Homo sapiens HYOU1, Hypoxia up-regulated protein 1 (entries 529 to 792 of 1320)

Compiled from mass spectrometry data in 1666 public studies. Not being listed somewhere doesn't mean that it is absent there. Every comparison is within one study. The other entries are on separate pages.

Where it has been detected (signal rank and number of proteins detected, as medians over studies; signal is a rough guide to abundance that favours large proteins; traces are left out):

- glioblastoma cells [#400 of 3600 (7 studies, 80 to 880)]
- skeletal muscle organoids [#200 of 920 (1 study)]
- medulla-derived Silk-Ovarioids [#160 of 580 (1 study)]
- HBEC3-KT cells [#460 of 4600 (1 study)]
- A549 cells [#530 of 6200 (31 studies, middle half 360 to 980)]
- tumor pericytes [#510 of 5600 (1 study)]
- glioblastoma tumor [#380 of 3100 (1 study)]
- limbal epithelial stem cells [#440 of 4100 (1 study)]
- A549 cells (Homo sapiens with Influenza B virus) [#500 of 5300 (1 study)]
- KM12 cells [#510 of 5500 (2 studies, 150 to 860)]
- CD4+CCR6+ T cells [#480 of 5000 (1 study)]
- brown adipocytes [#380 of 3100 (1 study)]
- AC16 cells [#550 of 6500 (2 studies, 490 to 620)]
- A549 cells (Homo sapiens with Influenza A virus) [#580 of 7100 (4 studies, 390 to 1100)]
- NCI-H1975 cells [#510 of 5500 (2 studies, 350 to 680)]
- occipital artery [#450 of 4200 (1 study)]
- CD34+ hematopoietic stem/progenitor cells [#580 of 7000 (1 study)]
- colon goblet cells [#570 of 6800 (1 study)]
- HK-2 cells [#470 of 4600 (2 studies, 380 to 560)]
- MOLM-13 cells [#490 of 4800 (4 studies, 290 to 610)]
- A1847 cells [#460 of 4400 (1 study)]
- blood platelets [#310 of 1900 (3 studies, 200 to 560)]
- brain organoids (Homo sapiens with Oropouche virus) [#510 of 5200 (1 study)]
- IGROV1 cells [#510 of 5200 (1 study)]
- pelvis [#520 of 5400 (1 study)]
- liver metastasis [#590 of 7000 (1 study)]
- LUHMES cells [#490 of 4700 (2 studies, 390 to 580)]
- HCT-15 cells [#540 of 5900 (2 studies, 320 to 760)]
- JeKo-1 cells [#530 of 5500 (1 study)]
- foreskin fibroblasts [#390 of 3000 (3 studies, 260 to 620)]
- LGG275 astrocytoma cells [#520 of 5300 (1 study)]
- intracellular in epithelial cells (Pseudomonas aeruginosa with Homo sapiens) [#460 of 4200 (1 study)]
- nasal epithelium ALI culture [#470 of 4300 (1 study)]
- vertebra [#540 of 5700 (1 study)]
- EGI-1 cells [#550 of 5800 (1 study)]
- myotubes [#360 of 2500 (3 studies, 340 to 960)]
- AML cells [#560 of 6000 (3 studies, 230 to 620)]
- MCF10A cells [#420 of 3400 (11 studies, middle half 310 to 740)]
- H460 cells [#500 of 4800 (2 studies, 340 to 660)]
- IMR-90 cells [#630 of 7500 (1 study)]
- SK-MEL-239 cells [#500 of 4700 (1 study)]
- iPSC-derived dopaminergic neurons [#680 of 8800 (1 study)]
- bone marrow [#450 of 3800 (2 studies, 380 to 530)]
- gingival epithelial cells [#250 of 1100 (1 study)]
- RT-112 cells [#370 of 2600 (2 studies, 140 to 610)]
- cytotrophoblast progenitor cells [#400 of 2900 (1 study)]
- OVCAR-3 cells [#630 of 7300 (3 studies, 470 to 880)]
- thyroid gland [#470 of 4000 (3 studies, 400 to 560)]
- pheochromocytoma cells [#450 of 3600 (1 study)]
- CD4+ T cells [#540 of 5200 (4 studies, 480 to 730)]
- primary hepatocytes [#520 of 4900 (3 studies, 470 to 620)]
- CD4+ CAR-T cells [#540 of 5100 (1 study)]
- colon [#500 of 4300 (9 studies, middle half 300 to 690)]
- SEM cells [#690 of 8100 (1 study)]
- hepatocyte spheroids [#430 of 3200 (3 studies, 300 to 540)]
- Caki-1 cells [#320 of 1700 (2 studies, 120 to 510)]
- MUTZ-3 cells [#500 of 4200 (1 study)]
- adipose-derived stem cells [#430 of 3100 (1 study)]
- meibomian gland carcinoma cells [#470 of 3800 (1 study)]
- lung [#430 of 3100 (11 studies, middle half 300 to 840)]
- SeAx cells [#460 of 3500 (1 study)]
- iPSC-derived midbrain progenitor cells [#630 of 6700 (1 study)]
- LX-2 cells [#660 of 7300 (2 studies, 400 to 930)]
- HEK293 cells [#570 of 5400 (53 studies, middle half 440 to 740)]
- HT-29 cells [#660 of 7100 (6 studies, 220 to 880)]
- right atrium [#570 of 5200 (2 studies, 400 to 730)]
- lung microvascular endothelial cells [#540 of 4600 (1 study)]
- distal colon [#310 of 1600 (1 study)]
- QH cells [#470 of 3500 (1 study)]
- adrenal medulla [#390 of 2400 (1 study)]
- olfactory mucosa [#460 of 3300 (1 study)]
- kidney [#440 of 3100 (8 studies, middle half 390 to 700)]
- anterior lens capsule [#590 of 5500 (1 study)]
- BT-474 cells [#610 of 5800 (4 studies, 210 to 1200)]
- adipocytes [#490 of 3700 (2 studies, 300 to 680)]
- OE33 cells [#550 of 4600 (2 studies, 420 to 670)]
- choroid plexus organoids [#640 of 6300 (1 study)]
- vertebral bone marrow [#220 of 760 (1 study)]
- MIA PaCa-2 cells [#580 of 5200 (12 studies, middle half 350 to 700)]
- oral squamous cell carcinoma [#550 of 4600 (1 study)]
- HEK293 Flp-In cells [#750 of 8400 (1 study)]
- CD8+ T cell clones [#440 of 2800 (1 study)]
- glomerulus [#350 of 1800 (4 studies, 260 to 860)]
- OV81.2 cells [#700 of 7200 (1 study)]
- proximal colon [#320 of 1600 (1 study)]
- kidney cortex [#460 of 3100 (3 studies, 440 to 510)]
- HaCaT cells [#410 of 2500 (9 studies, middle half 340 to 650)]
- SK-N-BE(2)-C cells [#570 of 4700 (1 study)]
- vertebra bone marrow [#610 of 5400 (1 study)]
- T-REx-293 cells [#700 of 7100 (2 studies, 380 to 1000)]
- T cells [#510 of 3700 (7 studies, 370 to 930)]
- activated CD4+ T cells [#490 of 3400 (1 study)]
- JSQ-3 cells [#480 of 3300 (1 study)]
- SU-DIPGXIII cells [#430 of 2600 (1 study)]
- BEAS-2B cells [#420 of 2500 (3 studies, 360 to 490)]
- ileal surface epithelium [#270 of 1100 (1 study)]
- BxPC-3 cells [#490 of 3300 (3 studies, 250 to 500)]
- esophagus [#440 of 2800 (6 studies, 210 to 1100)]
- CaOV3 cells [#600 of 5000 (1 study)]
- iPSC-derived midbrain dopaminergic neurons [#700 of 6800 (2 studies, 330 to 1100)]
- Huh7 cells (Homo sapiens with Zika virus) [#360 of 1800 (1 study)]
- colon cancer cells [#670 of 6100 (1 study)]
- cortical plate [#430 of 2600 (1 study)]
- coronary artery [#250 of 880 (1 study)]
- PL45 cells [#430 of 2500 (1 study)]
- leukemic stem/progenitor cells [#760 of 7800 (1 study)]
- Jurkat cells [#660 of 5900 (18 studies, middle half 320 to 800)]
- CA1 region of hippocampus [#630 of 5300 (1 study)]
- 143B cells [#580 of 4500 (1 study)]
- adrenal gland [#690 of 6300 (3 studies, 500 to 1100)]
- CD8+ CAR-T cells [#690 of 6400 (1 study)]
- prefrontal cortex [#610 of 4900 (2 studies, 320 to 900)]
- KGN cells [#560 of 4100 (3 studies, 200 to 580)]
- perirhinal cortex [#610 of 4900 (1 study)]
- lung adenocarcinoma cells [#730 of 7100 (2 studies, 330 to 1100)]
- HCC827 cells [#580 of 4500 (2 studies, 67 to 1100)]
- sweat [#260 of 920 (2 studies, 260 to 270)]
- A549 cells (Homo sapiens with Severe acute respiratory syndrome coronavirus 2) [#560 of 4100 (4 studies, 240 to 1200)]
- pancreatic stroma [#400 of 2000 (1 study)]
- U-87 MG cells [#640 of 5200 (4 studies, 340 to 1500)]
- IMR-32 cells [#500 of 3200 (1 study)]
- HPDE cells [#450 of 2500 (1 study)]
- stem cell-derived cardiomyocyte aggregates [#570 of 4000 (1 study)]
- double-positive cells [#690 of 5800 (1 study)]
- LS174T cells [#630 of 4700 (2 studies, 600 to 660)]
- transplanted colon organoids [#620 of 4700 (1 study)]
- neurons [#700 of 5800 (1 study)]
- neuroblastoma cells [#360 of 1600 (3 studies, 120 to 460)]
- pelvis bone marrow [#680 of 5500 (1 study)]
- aqueous humor [#360 of 1500 (2 studies, 310 to 410)]
- Flp-In 293 cells [#810 of 7700 (1 study)]
- H1299 cells [#790 of 7300 (3 studies, 310 to 1400)]
- Purkinje cells [#540 of 3400 (1 study)]
- SK-MEL-147 cells [#830 of 8000 (1 study)]
- intestine [#450 of 2400 (2 studies, 380 to 520)]
- mitral valve [#510 of 3000 (1 study)]
- UMRC-2 cells [#460 of 2400 (1 study)]
- skull bone marrow [#620 of 4300 (1 study)]
- iPSC-derived macrophages [#640 of 4500 (4 studies, 130 to 1600)]
- cardiac organoids [#690 of 5200 (2 studies, 470 to 900)]
- HT-1080 cells [#640 of 4600 (4 studies, 170 to 820)]
- SK-HEP-1 cells [#570 of 3600 (1 study)]
- intermediate monocytes [#610 of 4100 (1 study)]
- A431/CCKBR cells [#560 of 3500 (1 study)]
- SK-MEL-2 cells [#770 of 6600 (1 study)]
- entorhinal cortex [#660 of 4800 (1 study)]
- A431 cells [#750 of 6200 (4 studies, 220 to 1000)]
- articular chondrocytes [#600 of 4000 (2 studies, 480 to 730)]
- skin tumor [#780 of 6500 (1 study)]
- Huh7 xenograft tumor (Homo sapiens with Mus musculus) [#640 of 4400 (1 study)]
- jejunal enteroids [#800 of 6700 (1 study)]
- iPSC-derived microglia [#680 of 4800 (4 studies, 210 to 1000)]
- PANC-1 and stellate cell co-culture [#460 of 2200 (1 study)]
- bronchoalveolar lavage fluid (Homo sapiens with Severe acute respiratory syndrome coronavirus 2) [#270 of 720 (1 study)]
- HEK293T cells (Homo sapiens with Severe acute respiratory syndrome coronavirus 2) [#720 of 5200 (1 study)]
- kidney organoids [#620 of 3800 (2 studies, 520 to 720)]
- hematopoietic stem cells [#590 of 3500 (1 study)]
- HSC-6 cells [#570 of 3200 (1 study)]
- head and neck squamous cell carcinoma tumor [#960 of 9200 (1 study)]
- colorectal adenoma [#730 of 5200 (2 studies, 580 to 870)]
- rectal cancer [#640 of 4000 (1 study)]
- retina [#650 of 4100 (2 studies, 280 to 1000)]
- OMM2.5 cells [#590 of 3400 (1 study)]
- skull [#660 of 4200 (2 studies, 490 to 840)]
- monocytes [#550 of 2900 (4 studies, 230 to 920)]
- differentiated neurons [#580 of 3200 (1 study)]
- breast [#530 of 2600 (5 studies, 300 to 1200)]
- OVCAR-8 cells [#810 of 6000 (3 studies, 190 to 810)]
- endometrium [#660 of 4000 (1 study)]
- brain [#700 of 4500 (4 studies, 330 to 1100)]
- differentiated SH-SY5Y cells [#380 of 1300 (1 study)]
- sonicate fluid [#550 of 2700 (1 study)]
- maternal-fetal contact region [#370 of 1200 (1 study)]
- endometrial organoids [#340 of 1100 (1 study)]
- telencephalic organoids [#810 of 5900 (1 study)]
- alveoli [#400 of 1400 (1 study)]
- pancreatic tumor stroma [#470 of 1900 (1 study)]
- MDA-MB-436 cells [#430 of 1600 (1 study)]
- glomeruli [#670 of 4000 (2 studies, 240 to 1100)]
- tear fluid [#560 of 2700 (6 studies, 270 to 1500)]
- hippocampus [#690 of 4100 (4 studies, 530 to 810)]
- colon submucosa/wall [#590 of 3000 (1 study)]
- semen [#290 of 720 (1 study)]
- hCMEC/D3 cells [#800 of 5500 (2 studies, 640 to 960)]
- cardiac microtissue [#620 of 3300 (1 study)]
- urinary bladder [#600 of 3100 (2 studies, 290 to 910)]
- HEK293A cells [#720 of 4400 (1 study)]
- jejunal mucosa [#870 of 6400 (1 study)]
- RS4;11 cells [#830 of 5800 (1 study)]
- gingival fibroblasts (Homo sapiens with Human alphaherpesvirus 1) [#790 of 5200 (1 study)]
- uterine fluid [#540 of 2400 (1 study)]
- left atrium [#810 of 5300 (1 study)]
- ventricular zone [#560 of 2600 (1 study)]
- nasal secretions [#410 of 1400 (1 study)]
- saliva [#330 of 900 (3 studies, 140 to 480)]
- metastatic tumor [#510 of 2100 (1 study)]
- microglia [#950 of 7200 (1 study)]
- vitreous humor [#280 of 640 (1 study)]
- infrarenal aorta [#540 of 2300 (1 study)]
- T24 cells [#620 of 3000 (3 studies, 170 to 860)]
- cerebral cortex [#840 of 5500 (5 studies, 510 to 900)]
- fibroblastic foci [#510 of 2000 (2 studies, 410 to 600)]
- dorsolateral prefrontal cortex [#610 of 2800 (1 study)]
- alveolar type 2 epithelial cells [#580 of 2600 (1 study)]
- 786-O cells [#500 of 1900 (2 studies, 280 to 720)]
- mobilized peripheral blood CD34+ cells [#1000 of 8300 (1 study)]
- memory T cells [#860 of 5500 (1 study)]
- colon organoids [#670 of 3300 (3 studies, 76 to 880)]
- heart left ventricle [#770 of 4300 (4 studies, 520 to 1700)]
- H1975 cells [#640 of 3000 (1 study)]
- CD8+ T cells [#570 of 2400 (4 studies, 320 to 960)]
- NBL-S cells [#740 of 3900 (1 study)]
- mature scar [#440 of 1400 (1 study)]
- duodenum [#430 of 1300 (2 studies, 330 to 530)]
- tonsil [#710 of 3600 (2 studies, 500 to 930)]
- ascending colon [#570 of 2300 (1 study)]
- HEK293T cells (Homo sapiens with Human immunodeficiency virus 2) [#340 of 810 (1 study)]
- tear fluid and conjunctival cells [#400 of 1100 (1 study)]
- QBI-293 cells [#1000 of 7000 (1 study)]
- peripheral blood leukocytes [#780 of 4100 (1 study)]
- terminal ileum [#480 of 1500 (1 study)]
- lymph node perfusate [#470 of 1500 (1 study)]
- SNU-387 cells [#980 of 6300 (2 studies, 780 to 1200)]
- induced regulatory T cells [#730 of 3500 (1 study)]
- NIH:OVCAR-3 cells [#870 of 4900 (1 study)]
- monocytes (Homo sapiens with Zika virus) [#670 of 2800 (1 study)]
- low-grade serous ovarian cancer cells [#730 of 3400 (1 study)]
- menstrual blood-derived mesenchymal stem cells [#450 of 1300 (1 study)]
- MNT-1 cells [#960 of 5800 (2 studies, 470 to 1400)]
- jejunal enterocytes [#1000 of 6200 (1 study)]
- left ventricle myocardium [#670 of 2700 (2 studies, 480 to 860)]
- BLM cells [#1100 of 7700 (1 study)]
- skin organoid epidermis [#1100 of 7100 (1 study)]
- carotid atherosclerotic plaque [#720 of 3000 (2 studies, 340 to 1100)]
- cerebrospinal fluid [#390 of 890 (22 studies, middle half 340 to 510)]
- intervertebral disc (Homo sapiens with Mycobacterium tuberculosis) [#490 of 1400 (1 study)]
- skin mast cells [#720 of 2900 (1 study)]
- LN-18 cells [#630 of 2300 (1 study)]
- teratoma [#780 of 3400 (1 study)]
- melanoma tumor [#700 of 2700 (1 study)]
- adipose tissue mast cells [#740 of 3000 (1 study)]
- temporal cortex [#940 of 4800 (2 studies, 710 to 1200)]
- SiHa cells [#520 of 1400 (1 study)]
- lung airway cells [#530 of 1500 (1 study)]
- thyroid [#610 of 1900 (3 studies, 330 to 640)]
- epidermis of skin equivalent [#840 of 3700 (1 study)]
- left ventricle [#1000 of 5000 (5 studies, 710 to 1700)]
- HD-MB03 cells [#930 of 4300 (2 studies, 800 to 1000)]
- skin [#830 of 3400 (10 studies, middle half 760 to 1100)]
- meninges [#760 of 2800 (2 studies, 440 to 1100)]
- regulatory T cells [#800 of 3100 (1 study)]
- HMEC-1 cells [#830 of 3300 (1 study)]
- brainstem [#920 of 4000 (1 study)]
- motor cortex [#810 of 3000 (1 study)]
- mammary gland [#450 of 950 (1 study)]
- sputum [#690 of 2200 (2 studies, 670 to 720)]
- thymus [#820 of 3100 (1 study)]
- thrombus [#630 of 1800 (2 studies, 510 to 740)]
- cultured adipocytes [#1200 of 6000 (1 study)]
- NLF cells [#890 of 3600 (1 study)]
- blood [#880 of 3400 (1 study)]
- LNCaP-abl cells [#650 of 1900 (1 study)]
- esophageal epithelium [#750 of 2500 (1 study)]
- imBMEP-A cells [#900 of 3500 (1 study)]